Title: BT_0766 TPR_REGION domain-containing protein in Bacteroides thetaiotaomicron

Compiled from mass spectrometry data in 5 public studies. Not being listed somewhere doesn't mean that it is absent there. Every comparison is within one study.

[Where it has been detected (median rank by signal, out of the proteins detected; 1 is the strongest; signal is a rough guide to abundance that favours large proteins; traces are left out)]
cultured cells: #150 of 1900 (4 studies, 71 to 190)
cultured cells (Bacteroides thetaiotaomicron with Agathobacter rectalis): #190 of 2000 (1 study)

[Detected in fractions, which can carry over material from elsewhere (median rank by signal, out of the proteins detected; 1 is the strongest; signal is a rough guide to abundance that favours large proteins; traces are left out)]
cultured cells, outer membrane vesicles: #200 of 760 (1 study)

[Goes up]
glucose-6-phosphate dehydrogenase (BT1221) deletion vs wild type [outer membrane vesicles from cultures of Bacteroides thetaiotaomicron VPI-5482]: 2.3x (n=5)

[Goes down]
egg-white protein vs glucose as sole carbon source [Bacteroides thetaiotaomicron VPI-5482 cultures in minimal medium]: 1.7x (n=3)
soy protein vs glucose as sole carbon source [Bacteroides thetaiotaomicron VPI-5482 cultures in minimal medium]: 1.5x (n=3)